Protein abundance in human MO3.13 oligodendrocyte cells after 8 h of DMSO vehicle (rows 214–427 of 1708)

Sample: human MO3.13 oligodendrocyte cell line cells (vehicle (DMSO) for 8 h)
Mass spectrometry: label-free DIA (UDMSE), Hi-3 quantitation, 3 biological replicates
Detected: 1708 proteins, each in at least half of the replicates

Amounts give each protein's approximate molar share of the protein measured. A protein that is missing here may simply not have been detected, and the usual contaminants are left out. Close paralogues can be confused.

rank	symbol	amount (%)
214	CCT4	0.1
215	PLEC	0.1
216	RGPD1/RGPD2	0.1
217	S100A4	0.1
218	RPL3	0.099
219	FKBP3	0.099
220	PHB2	0.099
221	CCT7	0.098
222	RPL21	0.098
223	SMARCAD1	0.098
224	PHB1	0.097
225	ANXA2P2	0.097
226	NME2/NME2P1	0.096
227	NOP56	0.096
228	SNU13	0.096
229	PRDX6	0.095
230	MKI67	0.095
231	TCP1	0.094
232	RPS5	0.094
233	RPL13	0.094
234	AHCY	0.093
235	HNRNPH3	0.093
236	EIF4A3	0.093
237	SNRNP70	0.093
238	KPNB1	0.093
239	U2SURP	0.093
240	RPS11	0.093
241	GNL3	0.092
242	TXNDC5	0.092
243	PARK7	0.092
244	LYN	0.091
245	NAP1L1	0.091
246	DDX1	0.091
247	ESRP2	0.09
248	ACTR3B	0.09
249	AHCYL1/AHCYL2	0.09
250	DDX51	0.089
251	PCBP1	0.089
252	HNRNPA1L2	0.089
253	MCM7	0.089
254	EFTUD2	0.088
255	H3-4	0.088
256	TCERG1	0.088
257	TUBA4A	0.088
258	LDHB	0.087
259	SSRP1	0.087
260	SF3B3	0.087
261	DNMT1	0.087
262	RPL17	0.086
263	CCT8	0.086
264	SRSF1	0.085
265	TOP2A	0.085
266	NOL10	0.085
267	TRAP1	0.085
268	GDI2	0.084
269	DCTN2	0.084
270	MAP4	0.084
271	FLNC	0.084
272	HYOU1	0.084
273	RPL7	0.083
274	SMARCB1	0.083
275	SERBP1	0.082
276	P3H1	0.082
277	TOP2B	0.082
278	FLNA	0.082
279	RPL23	0.081
280	SF3B1	0.081
281	G3BP1	0.081
282	SFXN1	0.081
283	PRPF4	0.081
284	RPS27A/UBB/UBC/…	0.081
285	EXOSC1	0.08
286	RCN1	0.08
287	FSCN1	0.08
288	RPL24	0.08
289	UBE2I	0.08
290	ARPC3	0.08
291	XRN2	0.08
292	GMPS	0.079
293	NAA10	0.079
294	WDR12	0.079
295	POLR2B	0.079
296	KARS1	0.078
297	SRRM1	0.078
298	CLIC1	0.078
299	CCT2	0.078
300	ACTN1	0.078
301	COPA	0.078
302	DES	0.077
303	MYH9	0.077
304	RPS12	0.077
305	SARNP	0.077
306	CCT5	0.077
307	RBM39	0.076
308	STIP1	0.076
309	PRDX5	0.076
310	NACA	0.076
311	ADAR	0.075
312	PSMB5	0.075
313	PSAT1	0.075
314	RPS25	0.075
315	RPS8	0.074
316	SLC25A13	0.074
317	SEPTIN2	0.074
318	ZFR	0.074
319	ACIN1	0.073
320	DLD	0.073
321	VCL	0.073
322	SNRPD3	0.073
323	APEX1	0.073
324	RPS20	0.073
325	NUDT21	0.072
326	RPSA	0.072
327	THRAP3	0.072
328	SF3B2	0.072
329	SNRPE	0.072
330	PPP1CA	0.072
331	RPS4X	0.072
332	VAPA	0.071
333	RANGAP1	0.071
334	SEPTIN9	0.071
335	SAFB	0.071
336	HSPB1	0.071
337	TAF15	0.071
338	USP7	0.071
339	TRIM72	0.071
340	PRPH	0.071
341	IRF2BP2	0.07
342	TFRC	0.07
343	PHF5A	0.07
344	EWSR1	0.069
345	ATP5PO	0.069
346	COPG1	0.069
347	CCDC47	0.068
348	LIMS1	0.068
349	RPL10A	0.068
350	LMNB2	0.068
351	FDFT1	0.068
352	CAPRIN1	0.068
353	TKT	0.067
354	PDIA6	0.067
355	CAST	0.067
356	SUGT1	0.067
357	RPS7	0.067
358	RPS24	0.067
359	LDB1	0.067
360	SRSF2/SRSF8	0.067
361	TEX10	0.067
362	COPB1	0.066
363	RAB12	0.066
364	RPL23A	0.066
365	NME1	0.066
366	DUT	0.066
367	CDK6	0.066
368	DDX18	0.066
369	STMN1	0.066
370	COPB2	0.066
371	IMPDH2	0.065
372	ERP29	0.065
373	EIF2S3	0.065
374	ZNF207	0.065
375	TOR1AIP1	0.065
376	ATP5MG	0.064
377	KPNA2	0.064
378	PSMB1	0.064
379	GLUD1	0.064
380	BUB3	0.063
381	EXOSC10	0.063
382	CNTNAP4	0.063
383	CHD4	0.063
384	PRPF8	0.063
385	GSN	0.063
386	CYB5R3	0.063
387	EHD1	0.063
388	STMN2	0.063
389	EIF4G1	0.062
390	FAU	0.062
391	DNAH5	0.062
392	ACTG1	0.062
393	ANXA5	0.062
394	H2BC1	0.062
395	LYAR	0.062
396	HP1BP3	0.062
397	CDC5L	0.061
398	SND1	0.061
399	HSPA1A/HSPA1B	0.061
400	MYBBP1A	0.061
401	PSPC1	0.061
402	SUZ12	0.061
403	MCM3	0.061
404	NAT10	0.061
405	SEC23A	0.061
406	RPS17	0.061
407	HEATR1	0.061
408	GAPDHS	0.06
409	EZR	0.06
410	HCFC1	0.06
411	BCLAF1	0.06
412	NEFL	0.06
413	RPL10/RPL10L	0.06
414	ARF1/ARF3	0.059
415	RBBP4	0.059
416	PPFIA4	0.059
417	RAD50	0.059
418	RUVBL2	0.059
419	EIF3C/EIF3CL	0.059
420	HSPH1	0.059
421	DCAF13	0.059
422	BAZ1B	0.059
423	HDAC2/PGM2	0.058
424	MCM5	0.058
425	RTN4	0.058
426	DNM2	0.058
427	DDX46	0.058